Title: Proteins co-purifying with a C-terminal mutant of FLAG-HA-EPOP versus a FLAG-HA-GFP control in human HEK293 cells

EPOP connects the Elongin B/C heterodimer, which it binds via an N-terminal BC-box, to Polycomb repressive complex 2 (PRC2), which it binds through its C-terminus. A FLAG-HA-tagged EPOP carrying mutations in the C-terminal region, or a FLAG-HA-GFP control, was stably expressed in HEK293 cells. Each bait was isolated on anti-FLAG beads, and its partners were identified by label-free mass spectrometry.

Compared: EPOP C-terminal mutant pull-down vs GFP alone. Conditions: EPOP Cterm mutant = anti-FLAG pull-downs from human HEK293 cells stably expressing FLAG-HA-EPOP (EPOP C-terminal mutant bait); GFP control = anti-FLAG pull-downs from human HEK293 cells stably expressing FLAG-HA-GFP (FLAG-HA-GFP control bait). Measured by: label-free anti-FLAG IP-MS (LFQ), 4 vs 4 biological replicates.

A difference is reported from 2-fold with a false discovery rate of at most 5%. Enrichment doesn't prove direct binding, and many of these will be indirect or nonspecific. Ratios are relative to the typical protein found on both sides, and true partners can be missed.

Of 585 proteins tested, 135 were enriched.

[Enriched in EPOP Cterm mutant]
gene	fold	replicates agreeing
ELOC	220-fold	4/4
EPOP	130-fold	4/4
ELOB	130-fold	4/4
CREBBP	26-fold	4/4
SEC16A	22-fold	4/4
CDK1	20-fold	4/4
ZC3H11A	12-fold	4/4
NCOR2	12-fold	4/4
CAD	10-fold	4/4
MRE11	9.6-fold	4/4
PRKAR1A	9.1-fold	4/4
CEP170	8.7-fold	4/4
CHAMP1	8.2-fold	4/4
CTNND1	8-fold	4/4
CCAR2	7.9-fold	4/4
HSPB1	7.5-fold	4/4
ADNP	7.4-fold	4/4
DNAJA1	6.7-fold	4/4
UBAP2L	6.5-fold	4/4
AKAP8L	6.4-fold	4/4
ZC3H14	6.1-fold	4/4
RCN1	5.6-fold	4/4
MAP7D3	5.5-fold	4/4
BPTF	5.3-fold	4/4
PDLIM7	5.3-fold	4/4
MDN1	5.2-fold	4/4
CAVIN1	5-fold	4/4
SMC3	4.9-fold	4/4
VIM	4.9-fold	4/4
ZCCHC8	4.8-fold	4/4
PHF6	4.6-fold	4/4
MTA2	4.4-fold	4/4
SMC1A	4.3-fold	4/4
ARHGEF2	4.2-fold	4/4
ZFR	4.2-fold	4/4
TUBG1/TUBG2	4.1-fold	4/4
KDM1A	4-fold	4/4
EP300	3.8-fold	4/4
BCOR	3.8-fold	4/4
GTF3C1	3.6-fold	4/4
ZNF512B	3.6-fold	4/4
SPEN	3.6-fold	4/4
MAD1L1	3.5-fold	4/4
ARFGAP2	3.5-fold	4/4
ZC3H18	3.5-fold	4/4
CCT4	3.5-fold	4/4
TUBB	3.4-fold	4/4
TUBA1B	3.4-fold	4/4
TUBB4B	3.4-fold	4/4
AFG2A	3.3-fold	4/4
TUBB2B	3.2-fold	4/4
TRIM28	3.1-fold	4/4
CHD4	3.1-fold	4/4
ZNF516	2.9-fold	4/4
LARP1	2.9-fold	4/4
TCERG1	2.8-fold	4/4
ZNF318	2.8-fold	4/4
MKI67	2.8-fold	4/4
SP3	2.8-fold	4/4
KDM2A	2.8-fold	4/4
H1-4/H1-3	2.8-fold	4/4
EP400	2.7-fold	4/4
PHF3	2.7-fold	4/4
DPY30	2.7-fold	4/4
SMARCA5	2.6-fold	4/4
EHMT2	2.5-fold	4/4
RBBP4	2.5-fold	4/4
CCT7	2.5-fold	4/4
WIZ	2.4-fold	4/4
DDX17	2.4-fold	4/4
AKAP8	2.3-fold	4/4
FUBP3	2.3-fold	4/4
FIP1L1	2.3-fold	4/4
HNRNPF	2.2-fold	4/4
WDR82	2.2-fold	4/4
EHMT1	2.2-fold	4/4
HDAC1	2.2-fold	4/4
KPNB1	2.2-fold	4/4
SIN3A	2.1-fold	4/4

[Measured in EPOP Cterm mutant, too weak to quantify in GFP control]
gene	replicates detected
P4HA1	4/4
UBR5	4/4
MAGED1	4/4
POLR2B	4/4
TRAFD1	4/4
POLR2A	4/4
NUP214	4/4
FASN	4/4
POLD1	4/4
BAG3	4/4
PDLIM5	4/4
P4HB	4/4
ANKHD1	4/4
HAUS8	4/4
UBQLN4	4/4
TCF25	4/4
DPF2	4/4
RANGAP1	4/4
CIZ1	4/4
GANAB	4/4
PPP2R1A	4/4
LIN54	4/4
HAUS6	4/4
PSME3	4/4
KIAA1671	4/4
ATAD2	4/4
DDB1	4/4
RICTOR	4/4
SLFN11	4/4
NISCH	4/4
CEP170B	4/4
MAP7D1	4/4
AFG2B	4/4
PIK3C2A	4/4
RBBP5	4/4
RFX1	4/4
WNK1	4/4
DNTTIP2	4/4
RLIM	4/4
WASHC2A	4/4
SMARCA1	4/4
RCOR1	4/4
PML	4/4
SETX	4/4
ZNF638	4/4
WAPL	4/4
PEAK1	4/4
MAP9	4/4
PRCC	4/4
UBR4	4/4
GLI2	4/4
AMBRA1	4/4
HSPB8	4/4
PUM1	4/4
CGGBP1	4/4
PJA2	4/4

Elongin C and Elongin B are the most strongly enriched partners, while no core PRC2 subunit is among the most strongly enriched proteins. This pattern fits a mutant that keeps its BC-box but has lost its PRC2-binding region. Many of the other enriched proteins, such as FASN, CAD, HSPB1, the chaperonin subunit CCT4 and P4HB, are abundant cellular proteins that often appear as nonspecific binders, so they should be read with caution.